Proteome of the aorta from Ldlr-deficient mice after 3 months on chow (1 to 496 of 1489)

Mice lacking the low-density lipoprotein receptor (Ldlr) clear LDL poorly and are a standard model of atherosclerosis. These aortas came from Ldlr-deficient mice kept on a regular chow diet for 3 months. Each sample was a pool of ten aortae, homogenised whole and analysed without enrichment by label-free mass spectrometry.

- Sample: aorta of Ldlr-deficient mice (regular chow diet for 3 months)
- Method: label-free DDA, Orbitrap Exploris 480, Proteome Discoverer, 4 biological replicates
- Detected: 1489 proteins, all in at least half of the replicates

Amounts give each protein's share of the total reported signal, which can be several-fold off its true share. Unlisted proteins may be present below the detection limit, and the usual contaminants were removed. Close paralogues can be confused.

Actin, aortic smooth muscle (Acta2): 100000 ppm; Myosin-11 (Myh11): 48000 ppm; Filamin-A (Flna): 34000 ppm; Albumin (Alb): 33000 ppm; Vimentin (Vim): 28000 ppm; Collagen alpha-1(I) chain (Col1a1): 20000 ppm; Tropomyosin beta chain (Tpm2): 19000 ppm; Transgelin (Tagln): 19000 ppm; Collagen, type VI, alpha 3 (Col6a3): 17000 ppm; Tpm1 protein (Tpm1): 9800 ppm; Collagen alpha-2(I) chain (Col1a2): 9100 ppm; Vinculin (Vcl): 9000 ppm; Transgelin-2 (Tagln2): 7700 ppm; Collagen alpha-1(VI) chain (Col6a1): 6500 ppm; Histone H4 (H4c1): 6400 ppm; Basement membrane-specific heparan sulfate proteoglycan core protein (Hspg2): 6300 ppm; Histone H2A type 2-C (H2ac20): 6200 ppm; Collagen alpha-2(VI) chain (Col6a2): 6000 ppm; Talin-1 (Tln1): 5600 ppm; Alpha actinin 1a (Actn1): 5500 ppm.
Tenascin XB (Tnxb): 5400 ppm; Glyceraldehyde-3-phosphate dehydrogenase (Gapdh): 5400 ppm; Periostin (Postn): 5300 ppm; Histone H2B type 1-B (H2bc3): 5200 ppm; Myosin light polypeptide 6 (Myl6): 5100 ppm; Apolipoprotein A-I (Apoa1): 4600 ppm; Histone H3.3 (H3-3a): 4300 ppm; Fibulin-5 (Fbln5): 4300 ppm; Serotransferrin (Tf): 4200 ppm; Carbonic anhydrase 3 (Ca3): 4100 ppm; Prelamin-A/C (Lmna): 4100 ppm; Alpha-1-antitrypsin 1-4 (Serpina1d): 4000 ppm; Endoplasmic reticulum chaperone BiP (Hspa5): 3900 ppm; Lumican (Lum): 3800 ppm; Decorin (Dcn): 3700 ppm; Epsilon-sarcoglycan (Sgce): 3600 ppm; Calponin-1 (Cnn1): 3500 ppm; AHNAK nucleoprotein (desmoyokin) (Ahnak): 3300 ppm; Tubulin beta-5 chain (Tubb5): 3200 ppm; Glutathione S-transferase Mu 1 (Gstm1): 3200 ppm.
Moesin (Msn): 3100 ppm; Peptidyl-prolyl cis-trans isomerase A (Ppia): 3000 ppm; Fibronectin (Fn1): 3000 ppm; Heat shock cognate 71 kDa protein (Hspa8): 2900 ppm; Caldesmon 1 (Cald1): 2800 ppm; Fatty acid-binding protein, adipocyte (Fabp4): 2700 ppm; ATP synthase F(1) complex subunit alpha, mitochondrial (Atp5f1a): 2600 ppm; Elongation factor 1-alpha 1 (Eef1a1): 2500 ppm; Pregnancy zone protein (Pzp): 2500 ppm; Destrin (Dstn): 2500 ppm; Tubulin alpha-1A chain (Tuba1a): 2500 ppm; Microfibril-associated glycoprotein 4 (Mfap4): 2500 ppm; Serine protease inhibitor A3K (Serpina3k): 2500 ppm; Pyruvate kinase PKM (Pkm): 2400 ppm; Lactadherin (Mfge8): 2400 ppm; Mimecan (Ogn): 2400 ppm; Biglycan (Bgn): 2300 ppm; Prolargin (Prelp): 2200 ppm; Creatine kinase M-type (Ckm): 2200 ppm; EH domain-containing protein 2 (Ehd2): 2100 ppm.
Myosin regulatory light polypeptide 9 (Myl9): 2000 ppm; Annexin A2 (Anxa2): 2000 ppm; Annexin A5 (Anxa5): 2000 ppm; Fructose-bisphosphate aldolase A (Aldoa): 2000 ppm; Alpha-enolase (Eno1): 1900 ppm; ATP synthase F(1) complex catalytic subunit beta, mitochondrial (Atp5f1b): 1900 ppm; Fibrinogen beta chain (Fgb): 1900 ppm; Collagen alpha-1(XVIII) chain (Col18a1): 1800 ppm; Thymosin beta-4 (Tmsb4x): 1800 ppm; Gelsolin (Gsn): 1800 ppm; Fibrinogen alpha chain (Fga): 1700 ppm; Phosphoglucomutase-like protein 5 (Pgm5): 1700 ppm; Heat shock protein HSP 90-beta (Hsp90ab1): 1600 ppm; Smoothelin (Smtn): 1400 ppm; Caveolae-associated protein 1 (Cavin1): 1400 ppm; Fibrinogen gamma chain (Fgg): 1400 ppm; Amine oxidase [copper-containing] 3 (Aoc3): 1400 ppm; Apolipoprotein E (Apoe): 1400 ppm; Calponin-3 (Cnn3): 1400 ppm; Histone H1.3 (H1-3): 1400 ppm.
Peroxiredoxin-1 (Prdx1): 1300 ppm; Carbonic anhydrase 2 (Ca2): 1200 ppm; Transketolase (Tkt): 1200 ppm; Profilin-1 (Pfn1): 1200 ppm; Fatty acid synthase (Fasn): 1200 ppm; Myosin light chain kinase, smooth muscle (Mylk): 1200 ppm; Aconitate hydratase, mitochondrial (Aco2): 1200 ppm; Myosin-9 (Myh9): 1200 ppm; Heat shock protein beta-1 (Hspb1): 1200 ppm; WD repeat-containing protein 1 (Wdr1): 1200 ppm; Triosephosphate isomerase (Tpi1): 1100 ppm; Alpha-actinin-4 (Actn4): 1100 ppm; Parvalbumin alpha (Pvalb): 1100 ppm; Myoglobin (Mb): 1100 ppm; Small ribosomal subunit protein eS6 (Rps6): 1100 ppm; Murinoglobulin-1 (Mug1): 1100 ppm; Glycogen phosphorylase, muscle form (Pygm): 1100 ppm; 14-3-3 protein zeta/delta (Ywhaz): 1100 ppm; Protein-glutamine gamma-glutamyltransferase 2 (Tgm2): 1100 ppm; Glucose-6-phosphate isomerase (Gpi): 1100 ppm.
Laminin subunit beta-2 (Lamb2): 1100 ppm; Dihydropyrimidinase-related protein 3 (Dpysl3): 1100 ppm; Aldehyde dehydrogenase, mitochondrial (Aldh2): 1100 ppm; Protein disulfide-isomerase A3 (Pdia3): 1100 ppm; Clathrin heavy chain 1 (Cltc): 1100 ppm; Utrophin (Utrn): 1000 ppm; ADP/ATP translocase 1 (Slc25a4): 1000 ppm; Lysyl oxidase homolog (Loxl1): 1000 ppm; Glutathione S-transferase P 1 (Gstp1): 1000 ppm; Complement C3 (C3): 970 ppm; 14-3-3 protein beta/alpha (Ywhab): 950 ppm; Endoplasmin (Hsp90b1): 950 ppm; Cysteine and glycine-rich protein 1 (Csrp1): 940 ppm; Elastin (Eln): 930 ppm; Lipoma-preferred partner homolog (Lpp): 930 ppm; Transthyretin (Ttr): 910 ppm; Peroxiredoxin-2 (Prdx2): 890 ppm; Integrin beta-1 (Itgb1): 870 ppm; Apolipoprotein A-IV (Apoa4): 850 ppm; Calmodulin-2 (Calm2): 850 ppm.
Dimethylaniline monooxygenase [N-oxide-forming] 2 (Fmo2): 840 ppm; Phosphoglycerate kinase 1 (Pgk1): 830 ppm; Prostacyclin synthase (Ptgis): 830 ppm; Scaffold protein ILK (Ilk): 790 ppm; Laminin subunit gamma-1 (Lamc1): 790 ppm; Malate dehydrogenase, cytoplasmic (Mdh1): 790 ppm; Laminin subunit alpha-5 (Lama5): 780 ppm; Myosin-10 (Myh10): 770 ppm; Serpin H1 (Serpinh1): 770 ppm; Tubulin beta-4B chain (Tubb4b): 760 ppm; Hemopexin (Hpx): 760 ppm; Unconventional myosin-Ic (Myo1c): 760 ppm; Latent-transforming growth factor beta-binding protein 4 (Ltbp4): 750 ppm; Glutathione S-transferase Mu 2 (Gstm2): 750 ppm; Dihydropyrimidinase-related protein 2 (Dpysl2): 740 ppm; Histone H1.4 (H1-4): 720 ppm; Cysteine and glycine-rich protein 2 (Csrp2): 700 ppm; Protein disulfide-isomerase (P4hb): 700 ppm; Rho GDP-dissociation inhibitor 1 (Arhgdia): 680 ppm; Acyl-CoA-binding protein (Dbi): 680 ppm.
Elongation factor 2 (Eef2): 680 ppm; Fermitin family homolog 2 (Fermt2): 670 ppm; Malate dehydrogenase, mitochondrial (Mdh2): 670 ppm; L-lactate dehydrogenase A chain (Ldha): 660 ppm; Long-chain-fatty-acid--CoA ligase 1 (Acsl1): 660 ppm; Nucleoside diphosphate kinase (Gm20390): 660 ppm; Annexin A1 (Anxa1): 660 ppm; Alpha-1-antitrypsin 1-5 (Serpina1e): 650 ppm; Integrin alpha-8 (Itga8): 650 ppm; Caveolin-1 (Cav1): 630 ppm; Protein S100-A6 (S100a6): 620 ppm; Alpha-1-antitrypsin 1-2 (Serpina1b): 610 ppm; Histone H2A type 3 (H2ac25): 600 ppm; Carboxylesterase 1C (Ces1c): 600 ppm; Carbonic anhydrase 1 (Ca1): 600 ppm; Rab GDP dissociation inhibitor beta (Gdi2): 600 ppm; Adenylyl cyclase-associated protein 1 (Cap1): 590 ppm; Collagen alpha-1(XV) chain (Col15a1): 590 ppm; Carbonyl reductase [NADPH] 2 (Cbr2): 580 ppm; Transitional endoplasmic reticulum ATPase (Vcp): 580 ppm.
Creatine kinase B-type (Ckb): 580 ppm; Fibrillin-1 (Fbn1): 570 ppm; Glutamate dehydrogenase 1, mitochondrial (Glud1): 570 ppm; Desmin (Des): 550 ppm; Asporin (Aspn): 550 ppm; Isocitrate dehydrogenase [NADP], mitochondrial (Idh2): 550 ppm; 60 kDa heat shock protein, mitochondrial (Hspd1): 540 ppm; Fatty acid-binding protein, heart (Fabp3): 540 ppm; PDZ and LIM domain protein 7 (Pdlim7): 540 ppm; Trifunctional enzyme subunit alpha, mitochondrial (Hadha): 520 ppm; Phosphoglycerate mutase 1 (Pgam1): 520 ppm; Long-chain specific acyl-CoA dehydrogenase, mitochondrial (Acadl): 520 ppm; Superoxide dismutase [Cu-Zn] (Sod1): 510 ppm; Glycerol-3-phosphate dehydrogenase (Gpd1): 510 ppm; Calreticulin (Calr): 500 ppm; Histone H1.0 (H1-0): 500 ppm; Galectin-1 (Lgals1): 490 ppm; NADH-cytochrome b5 reductase 3 (Cyb5r3): 490 ppm; Perilipin-4 (Plin4): 470 ppm; EMILIN-1 (Emilin1): 470 ppm.
Heat shock 70 kDa protein 1A (Hspa1a): 460 ppm; Band 3 anion transport protein (Slc4a1): 460 ppm; Extracellular superoxide dismutase [Cu-Zn] (Sod3): 450 ppm; 3-ketoacyl-CoA thiolase, mitochondrial (Acaa2): 450 ppm; Four and a half LIM domains protein 1 (Fhl1): 440 ppm; Aldo-keto reductase family 1 member B1 (Akr1b1): 430 ppm; Beta-enolase (Eno3): 430 ppm; Citrate synthase, mitochondrial (Cs): 430 ppm; PDZ and LIM domain protein 1 (Pdlim1): 430 ppm; Epoxide hydrolase (Ephx1): 420 ppm; Clusterin (Clu): 420 ppm; Sarcolemmal membrane-associated protein (Slmap): 420 ppm; 2-oxoglutarate dehydrogenase complex component E1 (Ogdh): 410 ppm; Spectrin alpha chain, non-erythrocytic 1 (Sptan1): 410 ppm; Retinol-binding protein 1 (Rbp1): 410 ppm; Protein S100-A10 (S100a10): 400 ppm; Apolipoprotein B-100 (Apob): 400 ppm; Spectrin beta chain, non-erythrocytic 1 (Sptbn1): 390 ppm; Plastin-3 (Pls3): 390 ppm; Polyubiquitin-C (Ubc): 390 ppm.
Annexin A3 (Anxa3): 390 ppm; Leiomodin-1 (Lmod1): 390 ppm; Adipocyte enhancer-binding protein 1 (Aebp1): 390 ppm; Ras-related C3 botulinum toxin substrate 1 (Rac1): 390 ppm; Sorbin and SH3 domain-containing protein 2 (Sorbs2): 380 ppm; Tubulointerstitial nephritis antigen-like (Tinagl1): 380 ppm; Trifunctional enzyme subunit beta, mitochondrial (Hadhb): 380 ppm; Cytochrome c oxidase subunit 4 isoform 1, mitochondrial (Cox4i1): 380 ppm; Aspartate aminotransferase, mitochondrial (Got2): 380 ppm; Tropomyosin alpha-3 chain (Tpm3): 370 ppm; ABI family member 3-binding protein (Abi3bp): 370 ppm; Dystrophin (Dmd): 370 ppm; Ras suppressor protein 1 (Rsu1): 370 ppm; Methanethiol oxidase (Selenbp1): 360 ppm; Ubiquitin-like modifier-activating enzyme 1 (Uba1): 360 ppm; Glutathione peroxidase 3 (Gpx3): 360 ppm; Glycogen phosphorylase, brain form (Pygb): 360 ppm; Electron transfer flavoprotein subunit beta (Etfb): 350 ppm; 14-3-3 protein epsilon (Ywhae): 350 ppm; Acetyl-CoA acetyltransferase, mitochondrial (Acat1): 350 ppm.
L-lactate dehydrogenase B chain (Ldhb): 350 ppm; Non-selective voltage-gated ion channel VDAC1 (Vdac1): 340 ppm; Phosphatidylethanolamine-binding protein 1 (Pebp1): 340 ppm; Transforming growth factor-beta-induced protein ig-h3 (Tgfbi): 340 ppm; Heat shock protein HSP 90-alpha (Hsp90aa1): 340 ppm; Cytoplasmic dynein 1 heavy chain 1 (Dync1h1): 330 ppm; Collagen alpha-2(IV) chain (Col4a2): 330 ppm; Cytochrome b-c1 complex subunit 2, mitochondrial (Uqcrc2): 330 ppm; Peptidyl-prolyl cis-trans isomerase B (Ppib): 330 ppm; Heterogeneous nuclear ribonucleoproteins A2/B1 (Hnrnpa2b1): 330 ppm; Medium-chain specific acyl-CoA dehydrogenase, mitochondrial (Acadm): 330 ppm; Chondroitin sulfate proteoglycan 4 (Cspg4): 320 ppm; Ras-related protein R-Ras (Rras): 320 ppm; Outer mitochondrial membrane protein porin 2 (Vdac2): 320 ppm; Sarcoplasmic/endoplasmic reticulum calcium ATPase 2 (Atp2a2): 320 ppm; Peroxiredoxin-5, mitochondrial (Prdx5): 320 ppm; Collagen alpha-1(IV) chain (Col4a1): 310 ppm; Alpha-parvin (Parva): 310 ppm; Cofilin-1 (Cfl1): 310 ppm; Ras-related protein Rab-11B (Rab11b): 300 ppm.
Zyxin (Zyx): 300 ppm; Annexin A11 (Anxa11): 300 ppm; Calponin-2 (Cnn2): 290 ppm; Alpha-2-HS-glycoprotein (Ahsg): 290 ppm; ADP-ribosylation factor 3 (Arf3): 280 ppm; Adenylate kinase isoenzyme 1 (Ak1): 280 ppm; Cytochrome b-c1 complex subunit 1, mitochondrial (Uqcrc1): 280 ppm; Caveolae-associated protein 3 (Cavin3): 280 ppm; Collagen alpha-1(XIV) chain (Col14a1): 280 ppm; Phosphoglucomutase-1 (Pgm1): 280 ppm; E3 ubiquitin-protein ligase NEDD4 (Nedd4): 270 ppm; Serine (or cysteine) peptidase inhibitor, clade B, member 6a (Serpinb6a): 270 ppm; Polypyrimidine tract-binding protein 1 (Ptbp1): 270 ppm; Vitamin D-binding protein (Gc): 270 ppm; Heterogeneous nuclear ribonucleoprotein A3 (Hnrnpa3): 270 ppm; Electron transfer flavoprotein subunit alpha, mitochondrial (Etfa): 270 ppm; RAB1A, member RAS oncogene family (Rab1a): 270 ppm; Actin-related protein 3 (Actr3): 270 ppm; Annexin A7 (Anxa7): 270 ppm; Eukaryotic initiation factor 4A-I (Eif4a1): 270 ppm.
Basal cell adhesion molecule (Bcam): 260 ppm; Protein phosphatase 1 regulatory subunit 12A (Ppp1r12a): 260 ppm; GTP-binding nuclear protein Ran (Ran): 260 ppm; Flavin reductase (NADPH) (Blvrb): 260 ppm; Peroxiredoxin-6 (Prdx6): 260 ppm; Nidogen-1 (Nid1): 250 ppm; Cytochrome c oxidase subunit 2 (Mtco2): 250 ppm; Methylmalonate-semialdehyde/malonate-semialdehyde dehydrogenase [acylating], mitochondrial (Aldh6a1): 250 ppm; Phosphate carrier protein, mitochondrial (Slc25a3): 250 ppm; Very long-chain specific acyl-CoA dehydrogenase, mitochondrial (Acadvl): 250 ppm; 10 kDa heat shock protein, mitochondrial (Hspe1): 250 ppm; Ras-related protein Rap-1b (Rap1b): 250 ppm; ATP synthase peripheral stalk subunit OSCP, mitochondrial (Atp5po): 250 ppm; Ras GTPase-activating-like protein IQGAP1 (Iqgap1): 240 ppm; Synaptopodin-2 (Synpo2): 240 ppm; LIM and cysteine-rich domains protein 1 (Lmcd1): 240 ppm; Angiotensin-converting enzyme (Ace): 240 ppm; Cytochrome c oxidase subunit 5A, mitochondrial (Cox5a): 230 ppm; F-actin-capping protein subunit alpha-2 (Capza2): 230 ppm; Guanine nucleotide-binding protein G(I)/G(S)/G(T) subunit beta-1 (Gnb1): 230 ppm.
Immunoglobulin heavy constant mu (Ighm): 230 ppm; Splicing factor, proline- and glutamine-rich (Sfpq): 230 ppm; Cytochrome c, somatic (Cycs): 230 ppm; Filamin-binding LIM protein 1 (Fblim1): 230 ppm; Stress-70 protein, mitochondrial (Hspa9): 230 ppm; Transaldolase (Taldo1): 230 ppm; Dermatopontin (Dpt): 220 ppm; Actin-related protein 2/3 complex subunit 4 (Arpc4): 220 ppm; RIKEN cDNA 9530053A07 gene (9530053A07Rik): 220 ppm; Actin-related protein 2/3 complex subunit 2 (Arpc2): 220 ppm; Isocitrate dehydrogenase [NADP] cytoplasmic (Idh1): 220 ppm; Lactoylglutathione lyase (Glo1): 220 ppm; Serine/threonine-protein phosphatase 2A 65 kDa regulatory subunit A alpha isoform (Ppp2r1a): 220 ppm; Serine/threonine-protein phosphatase PP1-beta catalytic subunit (Ppp1cb): 220 ppm; Ceruloplasmin (Cp): 220 ppm; Laminin subunit alpha-4 (Lama4): 220 ppm; Large ribosomal subunit protein eL13 (Rpl13): 220 ppm; Heterogeneous nuclear ribonucleoprotein K (Hnrnpk): 210 ppm; EH domain-containing protein 4 (Ehd4): 210 ppm; Adenosylhomocysteinase (Ahcy): 210 ppm.
Plectin (Plec): 210 ppm; 2,4-dienoyl-CoA reductase [(3E)-enoyl-CoA-producing], mitochondrial (Decr1): 210 ppm; Cytochrome c oxidase subunit 6C (Cox6c): 210 ppm; ATP-citrate synthase (Acly): 210 ppm; Isocitrate dehydrogenase (Idh3a): 210 ppm; Succinate--CoA ligase [ADP-forming] subunit beta, mitochondrial (Sucla2): 200 ppm; Coronin-1C (Coro1c): 200 ppm; Hydroxyacyl-coenzyme A dehydrogenase, mitochondrial (Hadh): 200 ppm; Cell surface glycoprotein MUC18 (Mcam): 200 ppm; Myosin, light chain 12A, regulatory, non-sarcomeric (Myl12a): 200 ppm; Chloride intracellular channel protein 4 (Clic4): 200 ppm; PDZ and LIM domain protein 3 (Pdlim3): 200 ppm; Nephronectin (Npnt): 200 ppm; Actin-related protein 2/3 complex subunit 5 (Arpc5): 200 ppm; High mobility group protein B1 (Hmgb1): 200 ppm; 14-3-3 protein gamma (Ywhag): 200 ppm; Collagen alpha-6(VI) chain (Col6a6): 200 ppm; Pyruvate dehydrogenase E1 component subunit beta, mitochondrial (Pdhb): 200 ppm; Cofilin-2 (Cfl2): 200 ppm; Cytochrome c oxidase subunit NDUFA4 (Ndufa4): 190 ppm.
ADP/ATP translocase 2 (Slc25a5): 190 ppm; Mammalian ependymin-related protein 1 (Epdr1): 190 ppm; Actin-related protein 2 (Actr2): 190 ppm; Glutamine amidotransferase-like class 1 domain-containing protein 3, mitochondrial (Gatd3): 190 ppm; Voltage-dependent calcium channel subunit alpha-2/delta-1 (Cacna2d1): 190 ppm; Enoyl-CoA hydratase, mitochondrial (Echs1): 190 ppm; Histone H1.2 (H1-2): 190 ppm; Haptoglobin (Hp): 190 ppm; Calnexin (Canx): 180 ppm; Dihydrolipoyl dehydrogenase, mitochondrial (Dld): 180 ppm; Voltage-dependent anion-selective channel protein 3 (Vdac3): 180 ppm; Heterogeneous nuclear ribonucleoprotein U (Hnrnpu): 180 ppm; Inter-alpha-trypsin inhibitor heavy chain H1 (Itih1): 180 ppm; Small ribosomal subunit protein uS5 (Rps2): 180 ppm; Prolow-density lipoprotein receptor-related protein 1 (Lrp1): 180 ppm; Ubiquitin carboxyl-terminal hydrolase isozyme L1 (Uchl1): 180 ppm; Lamin-B1 (Lmnb1): 180 ppm; 14-3-3 protein theta (Ywhaq): 180 ppm; Large ribosomal subunit protein eL6 (Rpl6): 180 ppm; Vitronectin (Vtn): 180 ppm.
Protein-lysine 6-oxidase (Lox): 180 ppm; Calpain-2 catalytic subunit (Capn2): 180 ppm; Cytoskeleton-associated protein 4 (Ckap4): 180 ppm; Peptidyl-prolyl cis-trans isomerase FKBP1A (Fkbp1a): 170 ppm; Small ribosomal subunit protein uS4 (Rps9): 170 ppm; Sodium/potassium-transporting ATPase subunit alpha-1 (Atp1a1): 170 ppm; Actin-related protein 2/3 complex subunit 1B (Arpc1b): 170 ppm; Ornithine aminotransferase, mitochondrial (Oat): 170 ppm; Plasminogen (Plg): 170 ppm; Succinyl-CoA:3-ketoacid coenzyme A transferase 1, mitochondrial (Oxct1): 170 ppm; Elongation factor 1-gamma (Eef1g): 170 ppm; Cadherin-13 (Cdh13): 170 ppm; Perilipin-1 (Plin1): 170 ppm; Septin (Septin7): 170 ppm; ATP-dependent 6-phosphofructokinase (Pfkp): 170 ppm; Parkinson disease protein 7 homolog (Park7): 170 ppm; Extended synaptotagmin-1 (Esyt1): 170 ppm; Small ribosomal subunit protein uS13 (Rps18): 160 ppm; Glutathione peroxidase 1 (Gpx1): 160 ppm; Protein Niban 1 (Niban1): 160 ppm.
Serine protease HTRA1 (Htra1): 160 ppm; Small ribosomal subunit protein uS9 (Rps16): 160 ppm; Immunoglobulin heavy constant gamma 2C (Ighg2c): 160 ppm; D-dopachrome decarboxylase (Ddt): 160 ppm; cAMP-dependent protein kinase catalytic subunit beta (Prkacb): 160 ppm; Thrombospondin-1 (Thbs1): 160 ppm; Kininogen-1 (Kng1): 160 ppm; Annexin A4 (Anxa4): 160 ppm; Insulin-like growth factor-binding protein 7 (Igfbp7): 160 ppm; AP complex subunit beta (Ap2b1): 160 ppm; Tropomyosin alpha-4 chain (Tpm4): 160 ppm; Small ribosomal subunit protein RACK1 (Rack1): 160 ppm; Rab GDP dissociation inhibitor alpha (Gdi1): 160 ppm; Ubiquitin-conjugating enzyme E2 variant 2 (Ube2v2): 160 ppm; Glutathione S-transferase theta-1 (Gstt1): 160 ppm; Synaptic vesicle membrane protein VAT-1 homolog (Vat1): 150 ppm; Ig gamma-1 chain C region secreted form (Ighg1): 150 ppm; Tenascin (Tnc): 150 ppm; Apolipoprotein A-II (Apoa2): 150 ppm; Large ribosomal subunit protein uL30 (Rpl7): 150 ppm.
Guanine nucleotide-binding protein G(s) subunit alpha isoforms short (Gnas): 150 ppm; Fumarate hydratase, mitochondrial (Fh): 150 ppm; ATP synthase subunit gamma (Atp5c1): 150 ppm; Enoyl-CoA delta isomerase 1, mitochondrial (Eci1): 150 ppm; Hexokinase (Hk1): 150 ppm; Guanine nucleotide-binding protein G(i) subunit alpha-2 (Gnai2): 150 ppm; Septin-2 (Septin2): 150 ppm; Aldo-keto reductase family 1 member A1 (Akr1a1): 150 ppm; Large ribosomal subunit protein eL8 (Rpl7a): 150 ppm; T-complex protein 1 subunit gamma (Cct3): 150 ppm; Sideroflexin-3 (Sfxn3): 150 ppm; Mast cell carboxypeptidase A (Cpa3): 150 ppm; Superoxide dismutase [Mn], mitochondrial (Sod2): 140 ppm; Cytochrome c1, heme protein, mitochondrial (Cyc1): 140 ppm; Cytochrome b5 (Cyb5a): 140 ppm; Cytochrome c oxidase subunit 6A1, mitochondrial (Cox6a1): 140 ppm; ENH isoform 1b (Pdlim5): 140 ppm; Small ribosomal subunit protein uS2 (Rpsa): 140 ppm; Aspartate aminotransferase, cytoplasmic (Got1): 140 ppm; 6-phosphogluconate dehydrogenase, decarboxylating (Pgd): 140 ppm.
Aminopeptidase N (Anpep): 140 ppm; Dipeptidase 1 (Dpep1): 140 ppm; Versican core protein (Vcan): 140 ppm; Stress-induced-phosphoprotein 1 (Stip1): 130 ppm; Protein disulfide-isomerase A6 (Pdia6): 130 ppm; Small ribosomal subunit protein uS3 (Rps3): 130 ppm; Dihydrolipoyllysine-residue succinyltransferase component of 2-oxoglutarate dehydrogenase complex, mitochondrial (Dlst): 130 ppm; Isovaleryl-CoA dehydrogenase, mitochondrial (Ivd): 130 ppm; Reticulon-4 (Rtn4): 130 ppm; Pyruvate carboxylase (Pcx): 130 ppm; Transmembrane protein 43 (Tmem43): 130 ppm; Adapter Sh3bgrl (Sh3bgrl): 130 ppm; Alpha-crystallin B chain (Cryab): 130 ppm; F-actin-capping protein subunit beta (Capzb): 130 ppm; Catalase (Cat): 130 ppm; Protein disulfide-isomerase A4 (Pdia4): 130 ppm; Phosphoglycerate mutase 2 (Pgam2): 130 ppm; Ectonucleoside triphosphate diphosphohydrolase 2 (Entpd2): 130 ppm; Inter alpha-trypsin inhibitor, heavy chain 4 (Itih4): 120 ppm; AHNAK nucleoprotein 2 (Ahnak2): 120 ppm.
Pyruvate dehydrogenase E1 component subunit alpha, somatic form, mitochondrial (Pdha1): 120 ppm; Collagen alpha-2(V) chain (Col5a2): 120 ppm; Elongation factor 1-delta (Eef1d): 120 ppm; Mitochondrial brown fat uncoupling protein 1 (Ucp1): 120 ppm; MICOS complex subunit Mic60 (Immt): 120 ppm; Collagen alpha-1(XII) chain (Col12a1): 120 ppm; Antithrombin-III (Serpinc1): 120 ppm; Complement factor H (Cfh): 120 ppm; Ras-related protein Rab-7a (Rab7a): 120 ppm; Carboxypeptidase (Ctsa): 120 ppm; 14-3-3 protein eta (Ywhah): 120 ppm; Inter-alpha-trypsin inhibitor heavy chain H2 (Itih2): 120 ppm; Caveolae-associated protein 2 (Cavin2): 120 ppm; Microtubule-associated protein 1B (Map1b): 120 ppm; S-formylglutathione hydrolase (Esd): 120 ppm; Small ribosomal subunit protein eS8 (Rps8): 120 ppm; Filamin-B (Flnb): 120 ppm; Fatty acid-binding protein, liver (Fabp1): 120 ppm; Short-chain specific acyl-CoA dehydrogenase, mitochondrial (Acads): 110 ppm; Cytochrome b-c1 complex subunit 7 (Uqcrb): 110 ppm.
Bisphosphoglycerate mutase (Bpgm): 110 ppm; Programmed cell death 6-interacting protein (Pdcd6ip): 110 ppm; Tubulin beta-2A chain (Tubb2a): 110 ppm; Plasma membrane calcium-transporting ATPase 4 (Atp2b4): 110 ppm; LIM and SH3 domain protein 1 (Lasp1): 110 ppm; Integrin alpha-V (Itgav): 110 ppm; Dolichyl-diphosphooligosaccharide--protein glycosyltransferase subunit 1 (Rpn1): 110 ppm; Filamin-C (Flnc): 110 ppm; Immunoglobulin heavy constant gamma 3 (Ighg3): 110 ppm; Bifunctional purine biosynthesis protein ATIC (Atic): 110 ppm; Aldehyde dehydrogenase 1A1 (Aldh1a1): 110 ppm; ATP synthase F(0) complex subunit f, mitochondrial (Atp5mf): 110 ppm; Parathymosin (Ptms): 110 ppm; NADH dehydrogenase [ubiquinone] flavoprotein 1, mitochondrial (Ndufv1): 110 ppm; Small ribosomal subunit protein eS4 (Rps4x): 110 ppm; Adenosine 5'-monophosphoramidase HINT1 (Hint1): 110 ppm; T-complex protein 1 subunit theta (Cct8): 110 ppm; Transforming growth factor beta-1-induced transcript 1 protein (Tgfb1i1): 110 ppm; Translationally-controlled tumor protein (Tpt1): 110 ppm; 40S ribosomal protein S15a (Rps15a): 110 ppm.
Inositol-1-monophosphatase (Impa1): 110 ppm; Prohibitin-2 (Phb2): 110 ppm; LIM domain-binding protein 3 (Ldb3): 110 ppm; Succinate dehydrogenase [ubiquinone] flavoprotein subunit, mitochondrial (Sdha): 110 ppm; Delta-sarcoglycan (Sgcd): 110 ppm; Heat shock-related 70 kDa protein 2 (Hspa2): 110 ppm; Large ribosomal subunit protein uL4 (Rpl4): 110 ppm; Cytochrome b-c1 complex subunit Rieske, mitochondrial (Uqcrfs1): 100 ppm; Prohibitin 1 (Phb1): 100 ppm; UTP--glucose-1-phosphate uridylyltransferase (Ugp2): 100 ppm; ATP synthase peripheral stalk subunit b, mitochondrial (Atp5pb): 100 ppm; Small ribosomal subunit protein eS1 (Rps3a): 100 ppm; Heat shock 70 kDa protein 4 (Hspa4): 100 ppm; Actin-related protein 2/3 complex subunit 3 (Arpc3): 100 ppm; Myoferlin (Myof): 100 ppm; Peptidase inhibitor 15 (Pi15): 100 ppm; Myosin-4 (Myh4): 100 ppm; Heterogeneous nuclear ribonucleoprotein H (Hnrnph1): 100 ppm; Isocitrate dehydrogenase (Idh3b): 99 ppm; Alcohol dehydrogenase 1 (Adh1): 99 ppm.
Proteasome subunit alpha type-1 (Psma1): 99 ppm; Glia-derived nexin (Serpine2): 99 ppm; Glycerol-3-phosphate dehydrogenase, mitochondrial (Gpd2): 99 ppm; Ubiquitinyl hydrolase 1 (Otub1): 98 ppm; Cysteine-rich protein 2 (Crip2): 98 ppm; Cytochrome c oxidase subunit 5B, mitochondrial (Cox5b): 98 ppm; Alcohol dehydrogenase class-3 (Adh5): 96 ppm; 40S ribosomal protein S13 (Rps13): 96 ppm; Histone H2A.V (H2az2): 96 ppm; Tubulin polymerization-promoting protein family member 3 (Tppp3): 96 ppm; NADP-dependent malic enzyme (Me1): 96 ppm; Proteasome subunit alpha type-7 (Psma7): 95 ppm; Thioredoxin (Txn): 95 ppm; Cystatin-B (Cstb): 95 ppm; Large ribosomal subunit protein uL5 (Rpl11): 95 ppm; Apolipoprotein C-I (Apoc1): 95 ppm.

Smooth-muscle actin, myosin-11, filamin, transgelin and calponin rank near the top alongside type I and type VI collagens, reflecting the muscular, matrix-rich vessel wall. Albumin and transferrin are also prominent because the aorta retains blood and plasma. Adipocyte fatty acid-binding protein points to some perivascular fat in the dissections.